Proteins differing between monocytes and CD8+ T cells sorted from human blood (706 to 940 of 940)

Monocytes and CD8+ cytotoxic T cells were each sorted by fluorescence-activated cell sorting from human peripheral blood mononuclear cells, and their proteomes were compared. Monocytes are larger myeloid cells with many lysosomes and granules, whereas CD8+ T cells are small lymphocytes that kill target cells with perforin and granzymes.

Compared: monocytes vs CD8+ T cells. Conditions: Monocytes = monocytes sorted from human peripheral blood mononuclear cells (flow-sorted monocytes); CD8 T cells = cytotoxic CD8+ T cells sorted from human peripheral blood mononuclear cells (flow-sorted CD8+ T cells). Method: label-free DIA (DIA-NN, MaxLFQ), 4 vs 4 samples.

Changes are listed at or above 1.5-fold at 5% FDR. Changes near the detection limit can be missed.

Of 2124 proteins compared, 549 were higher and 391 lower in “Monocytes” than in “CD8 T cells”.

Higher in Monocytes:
Gene	Protein	Factor
RAB1A	Ras-related protein Rab-1A	2.1-fold
RPN2	Dolichyl-diphosphooligosaccharide--protein glycosyltransferase subunit 2	2.1-fold
TRIM21	E3 ubiquitin-protein ligase TRIM21	2.1-fold
SNX17	Sorting nexin-17	2.1-fold
IDH2	Isocitrate dehydrogenase [NADP], mitochondrial	2.1-fold
AP1M1	AP-1 complex subunit mu-1	2.1-fold
FAM120A	Constitutive coactivator of PPAR-gamma-like protein 1	2.1-fold
CLTC	Clathrin heavy chain 1	2.1-fold
CPT1A	Carnitine O-palmitoyltransferase 1, liver isoform	2.1-fold
FLOT2	Flotillin-2	2.1-fold
SCFD1	Sec1 family domain-containing protein 1	2.1-fold
NPEPL1	Probable aminopeptidase NPEPL1	2.1-fold
SEC61B	Protein transport protein Sec61 subunit beta	2.1-fold
CHMP2A	Charged multivesicular body protein 2a	2.1-fold
CD53	Leukocyte surface antigen CD53	2.1-fold
PACSIN2	Protein kinase C and casein kinase substrate in neurons protein 2	2.1-fold
RAB11B	Ras-related protein Rab-11B	2.1-fold
PGM1	Phosphoglucomutase-1	2.1-fold
PCNA	Proliferating cell nuclear antigen	2.1-fold
PSTPIP1	Proline-serine-threonine phosphatase-interacting protein 1	2.1-fold
COTL1	Coactosin-like protein	2.1-fold
MAVS	Mitochondrial antiviral-signaling protein	2.1-fold
RHOG	Rho-related GTP-binding protein RhoG	2.1-fold
ARHGAP17	Rho GTPase-activating protein 17	2-fold
HGS	Hepatocyte growth factor-regulated tyrosine kinase substrate	2-fold
DNAJC10	DnaJ homolog subfamily C member 10	2-fold
OSTF1	Osteoclast-stimulating factor 1	2-fold
RMDN1	Regulator of microtubule dynamics protein 1	2-fold
PSMD9	26S proteasome non-ATPase regulatory subunit 9	2-fold
GUSB	Beta-glucuronidase	2-fold
NUCB1	Nucleobindin-1	2-fold
PRDX3	Thioredoxin-dependent peroxide reductase, mitochondrial	2-fold
UQCRB	Cytochrome b-c1 complex subunit 7	2-fold
FH	Fumarate hydratase, mitochondrial	2-fold
PCMT1	Protein-L-isoaspartate(D-aspartate) O-methyltransferase	2-fold
VPS29	Vacuolar protein sorting-associated protein 29	2-fold
LRRFIP1	Leucine-rich repeat flightless-interacting protein 1	2-fold
FDPS	Farnesyl pyrophosphate synthase	2-fold
FLII	Protein flightless-1 homolog	2-fold
UGGT1	UDP-glucose:glycoprotein glucosyltransferase 1	2-fold
AP3B1	AP-3 complex subunit beta-1	2-fold
NUDT3	Diphosphoinositol polyphosphate phosphohydrolase 1	2-fold
STAT6	Signal transducer and activator of transcription 6	2-fold
AP1B1	AP-1 complex subunit beta-1	2-fold
ARHGEF2	Rho guanine nucleotide exchange factor 2	2-fold
NUP54	Nucleoporin p54	2-fold
PMPCB	Mitochondrial-processing peptidase subunit beta	2-fold
PGP	Glycerol-3-phosphate phosphatase	2-fold
NOMO3/NOMO1/NOMO2	BOS complex subunit NOMO3	2-fold
MVP	Major vault protein	2-fold
HDHD5	Haloacid dehalogenase-like hydrolase domain-containing 5	1.9-fold
IQGAP1	Ras GTPase-activating-like protein IQGAP1	1.9-fold
CALM1/CALM2/CALM3	Calmodulin-1	1.9-fold
TUBB6	Tubulin beta-6 chain	1.9-fold
ERO1A	ERO1-like protein alpha	1.9-fold
TUBA1A	Tubulin alpha-1A chain	1.9-fold
RAP2B	Ras-related protein Rap-2b	1.9-fold
ANXA2	Annexin A2	1.9-fold
SPAG9	C-Jun-amino-terminal kinase-interacting protein 4	1.9-fold
RAB8B	Ras-related protein Rab-8B	1.9-fold
ATP5ME	ATP synthase F(0) complex subunit e, mitochondrial	1.9-fold
UBE2K	Ubiquitin-conjugating enzyme E2 K	1.9-fold
TKFC	Triokinase/FMN cyclase	1.9-fold
UBA7	Ubiquitin-like modifier-activating enzyme 7	1.9-fold
REEP5	Receptor expression-enhancing protein 5	1.9-fold
PLEC	Plectin	1.9-fold
ALDOA	Fructose-bisphosphate aldolase A	1.9-fold
HADHA	Trifunctional enzyme subunit alpha, mitochondrial	1.9-fold
NDUFA4	Cytochrome c oxidase subunit NDUFA4	1.9-fold
SSR1	Translocon-associated protein subunit alpha	1.9-fold
HSPA5	Endoplasmic reticulum chaperone BiP	1.9-fold
TLN1	Talin-1	1.9-fold
NARS1	Asparagine--tRNA ligase, cytoplasmic	1.8-fold
GDI2	Rab GDP dissociation inhibitor beta	1.8-fold
TMED10	Transmembrane emp24 domain-containing protein 10	1.8-fold
CLIC1	Chloride intracellular channel protein 1	1.8-fold
SEC11A	Signal peptidase complex catalytic subunit SEC11A	1.8-fold
ME2	NAD-dependent malic enzyme, mitochondrial	1.8-fold
SH3BGRL3	SH3 domain-binding glutamic acid-rich-like protein 3	1.8-fold
PCYT1A	Choline-phosphate cytidylyltransferase A	1.8-fold
VAPA	Vesicle-associated membrane protein-associated protein A	1.8-fold
YBX3	Y-box-binding protein 3	1.8-fold
NUBP1	Cytosolic Fe-S cluster assembly factor NUBP1	1.8-fold
AP3S1	AP-3 complex subunit sigma-1	1.8-fold
UNC13D	Protein unc-13 homolog D	1.8-fold
TMX1	Thioredoxin-related transmembrane protein 1	1.8-fold
AKR1A1	Aldo-keto reductase family 1 member A1	1.8-fold
IRF2BP2	Interferon regulatory factor 2-binding protein 2	1.8-fold
ARHGEF6	Rho guanine nucleotide exchange factor 6	1.8-fold
GNB1/GNB2	Guanine nucleotide-binding protein G(I)/G(S)/G(T) subunit beta-1	1.8-fold
PDIA3	Protein disulfide-isomerase A3	1.8-fold
RIN3	Ras and Rab interactor 3	1.8-fold
PPID	Peptidyl-prolyl cis-trans isomerase D	1.8-fold
NIBAN1	Protein Niban 1	1.8-fold
YBX1	Y-box-binding protein 1	1.8-fold
FGD3	FYVE, RhoGEF and PH domain-containing protein 3	1.8-fold
USO1	General vesicular transport factor p115	1.8-fold
ACAP2	Arf-GAP with coiled-coil, ANK repeat and PH domain-containing protein 2	1.7-fold
MYO9B	Unconventional myosin-IXb	1.7-fold
RGS19	Regulator of G-protein signaling 19	1.7-fold
CHMP1B	Charged multivesicular body protein 1b	1.7-fold
MARS1	Methionine--tRNA ligase, cytoplasmic	1.7-fold
NASP	Nuclear autoantigenic sperm protein	1.7-fold
EXOSC2	Exosome complex component RRP4	1.7-fold
FTH1	Ferritin heavy chain	1.7-fold
SFXN3	Sideroflexin-3	1.7-fold
ELMO2	Engulfment and cell motility protein 2	1.7-fold
GSTO1	Glutathione S-transferase omega-1	1.7-fold
ATP5F1D	ATP synthase F(1) complex subunit delta, mitochondrial	1.7-fold
ARF5	ADP-ribosylation factor 5	1.7-fold
RAB1B	Ras-related protein Rab-1B	1.7-fold
PABPC1	Polyadenylate-binding protein 1	1.6-fold
ACADM	Medium-chain specific acyl-CoA dehydrogenase, mitochondrial	1.6-fold
GLG1	Golgi apparatus protein 1	1.6-fold
ETF1	Eukaryotic peptide chain release factor subunit 1	1.6-fold
TXNRD1	Thioredoxin reductase 1, cytoplasmic	1.6-fold
NDUFB11	NADH dehydrogenase [ubiquinone] 1 beta subcomplex subunit 11, mitochondrial	1.6-fold
TOP1	DNA topoisomerase 1	1.6-fold
DDX3X	ATP-dependent RNA helicase DDX3X	1.6-fold
GANAB	Neutral alpha-glucosidase AB	1.6-fold
HUWE1	E3 ubiquitin-protein ligase HUWE1	1.6-fold
EIF2A	Eukaryotic translation initiation factor 2A	1.6-fold
RANBP1	Ran-specific GTPase-activating protein	1.6-fold
SAR1A	Small COPII coat GTPase SAR1A	1.6-fold
ALDH16A1	Aldehyde dehydrogenase family 16 member A1	1.6-fold
HADHB	Trifunctional enzyme subunit beta, mitochondrial	1.6-fold
CNP	2',3'-cyclic-nucleotide 3'-phosphodiesterase	1.6-fold
LMAN2	Vesicular integral-membrane protein VIP36	1.6-fold
ETFDH	Electron transfer flavoprotein-ubiquinone oxidoreductase, mitochondrial	1.6-fold
SEC23B	Protein transport protein Sec23B	1.6-fold
HEXA	Beta-hexosaminidase subunit alpha	1.6-fold
ELOB	Elongin-B	1.6-fold
MOB1B/MOB1A	MOB kinase activator 1B	1.6-fold
ATP5PD	ATP synthase peripheral stalk subunit d, mitochondrial	1.6-fold
COX5B	Cytochrome c oxidase subunit 5B, mitochondrial	1.6-fold
ATAD3A	ATPase family AAA domain-containing protein 3A	1.6-fold
PRDX5	Peroxiredoxin-5, mitochondrial	1.6-fold
SLC25A5	ADP/ATP translocase 2	1.6-fold
U2AF1	Splicing factor U2AF 35 kDa subunit	1.6-fold
SND1	Staphylococcal nuclease domain-containing protein 1	1.6-fold
GRK2	Beta-adrenergic receptor kinase 1	1.6-fold
VPS13C	Intermembrane lipid transfer protein VPS13C	1.6-fold
GAK	Cyclin-G-associated kinase	1.6-fold
UBE2L3	Ubiquitin-conjugating enzyme E2 L3	1.6-fold
SNX6	Sorting nexin-6	1.6-fold
MAP2K3	Dual specificity mitogen-activated protein kinase kinase 3	1.6-fold
CACYBP	Calcyclin-binding protein	1.6-fold
RAB33B	Ras-related protein Rab-33B	1.5-fold
SEC23IP	SEC23-interacting protein	1.5-fold
TUBB	Tubulin beta chain	1.5-fold
EIF4H	Eukaryotic translation initiation factor 4H	1.5-fold
SCAMP3	Secretory carrier-associated membrane protein 3	1.5-fold
PTPA	Serine/threonine-protein phosphatase 2A activator	1.5-fold
STX4	Syntaxin-4	1.5-fold
RCC2	Protein RCC2	1.5-fold
RUFY1	RUN and FYVE domain-containing protein 1	1.5-fold
OLA1	Obg-like ATPase 1	1.5-fold
KLC1	Kinesin light chain 1	1.5-fold
CAPZA2	F-actin-capping protein subunit alpha-2	1.5-fold
CYRIB	CYFIP-related Rac1 interactor B	1.5-fold
DYNC1I2	Cytoplasmic dynein 1 intermediate chain 2	1.5-fold
MSH2	DNA mismatch repair protein Msh2	1.5-fold
ATP5PB	ATP synthase peripheral stalk subunit b, mitochondrial	1.5-fold
ACTN4	Alpha-actinin-4	1.5-fold
AHCYL1/AHCYL2	S-adenosylhomocysteine hydrolase-like protein 1	1.5-fold
ECHDC1	Ethylmalonyl-CoA decarboxylase	1.5-fold
PAK2	Serine/threonine-protein kinase PAK 2	1.5-fold
LDHA	L-lactate dehydrogenase A chain	1.5-fold

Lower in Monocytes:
Gene	Protein name	Factor
FKBP4	Peptidyl-prolyl cis-trans isomerase FKBP4	1.7-fold
CUL3	Cullin-3	1.7-fold
CAMK2G	Calcium/calmodulin-dependent protein kinase type II subunit gamma	1.7-fold
TCERG1	Transcription elongation regulator 1	1.7-fold
PIK3R1	Phosphatidylinositol 3-kinase regulatory subunit alpha	1.7-fold
GCDH	Glutaryl-CoA dehydrogenase, mitochondrial	1.7-fold
PPP6R3	Serine/threonine-protein phosphatase 6 regulatory subunit 3	1.7-fold
SRSF5	Serine/arginine-rich splicing factor 5	1.7-fold
ACAA2	3-ketoacyl-CoA thiolase, mitochondrial	1.7-fold
CORO1A	Coronin-1A	1.6-fold
DDRGK1	DDRGK domain-containing protein 1	1.6-fold
GMPR2	GMP reductase 2	1.6-fold
HARS1	Histidine--tRNA ligase, cytoplasmic	1.6-fold
HNRNPUL2	Heterogeneous nuclear ribonucleoprotein U-like protein 2	1.6-fold
PPP1CB	Serine/threonine-protein phosphatase PP1-beta catalytic subunit	1.6-fold
MATR3	Matrin-3	1.6-fold
SSBP1	Single-stranded DNA-binding protein, mitochondrial	1.6-fold
CSTF2	Cleavage stimulation factor subunit 2	1.6-fold
MTA2	Metastasis-associated protein MTA2	1.6-fold
HLA-C	HLA class I histocompatibility antigen, C alpha chain	1.6-fold
RPL10	Large ribosomal subunit protein uL16	1.6-fold
SART3	Spliceosome associated factor 3, U4/U6 recycling protein	1.6-fold
ANXA11	Annexin A11	1.6-fold
C11orf54	Ester hydrolase C11orf54	1.6-fold
PPIH	Peptidyl-prolyl cis-trans isomerase H	1.6-fold
VDAC2	Non-selective voltage-gated ion channel VDAC2	1.6-fold
TSN	Translin	1.6-fold
GLO1	Lactoylglutathione lyase	1.6-fold
CMPK1	UMP-CMP kinase	1.6-fold
LUC7L2	Putative RNA-binding protein Luc7-like 2	1.6-fold
HSPE1	10 kDa heat shock protein, mitochondrial	1.6-fold
ARHGEF18	Rho guanine nucleotide exchange factor 18	1.6-fold
RPL31	Large ribosomal subunit protein eL31	1.6-fold
RPL23A	Large ribosomal subunit protein uL23	1.6-fold
POLR2A	DNA-directed RNA polymerase II subunit RPB1	1.6-fold
ACADS	Short-chain specific acyl-CoA dehydrogenase, mitochondrial	1.6-fold
DOK2	Docking protein 2	1.6-fold
RPL13A	Large ribosomal subunit protein uL13	1.6-fold
GCLM	Glutamate--cysteine ligase regulatory subunit	1.6-fold
PDLIM2	PDZ and LIM domain protein 2	1.6-fold
NUDT5	ADP-sugar pyrophosphatase	1.6-fold
PHB2	Prohibitin-2	1.6-fold
ANXA6	Annexin A6	1.6-fold
GIMAP7	GTPase IMAP family member 7	1.6-fold
ILF3	Interleukin enhancer-binding factor 3	1.6-fold
OSGEP	tRNA N6-adenosine threonylcarbamoyltransferase	1.6-fold
RPIA	Ribose-5-phosphate isomerase	1.5-fold
PSME2	Proteasome activator complex subunit 2	1.5-fold
APRT	Adenine phosphoribosyltransferase	1.5-fold
RAE1	mRNA export factor RAE1	1.5-fold
UBQLN1	Ubiquilin-1	1.5-fold
FNBP1	Formin-binding protein 1	1.5-fold
C1QBP	Complement component 1 Q subcomponent-binding protein, mitochondrial	1.5-fold
EWSR1	RNA-binding protein EWS	1.5-fold
RPL15	Large ribosomal subunit protein eL15	1.5-fold
NELFA	Negative elongation factor A	1.5-fold
RPL7A	Large ribosomal subunit protein eL8	1.5-fold
RPL17	Large ribosomal subunit protein uL22	1.5-fold
HNRNPM	Heterogeneous nuclear ribonucleoprotein M	1.5-fold
CDK5RAP3	CDK5 regulatory subunit-associated protein 3	1.5-fold
H2AC20/H2AC18	Histone H2A type 2-C	1.5-fold
CPNE3	Copine-3	1.5-fold
PSME1	Proteasome activator complex subunit 1	1.5-fold
PHB1	Prohibitin 1	1.5-fold
HK1	Hexokinase-1	1.5-fold
GATD3	Glutamine amidotransferase-like class 1 domain-containing protein 3, mitochondrial	1.5-fold
PSMB10	Proteasome subunit beta type-10	1.5-fold